# Uridine-cytidine kinase (ZNF512B) in Sus scrofa

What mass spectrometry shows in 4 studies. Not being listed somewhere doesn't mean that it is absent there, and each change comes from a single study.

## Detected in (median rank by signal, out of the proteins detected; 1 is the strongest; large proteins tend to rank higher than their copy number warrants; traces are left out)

- endometrium — #1900 of 5100 (1 study)
- liver — #3400 of 5600 (1 study)
- lung — #3200 of 4600 (1 study)
- pancreatic ductal organoids — #5500 of 8300 (1 study)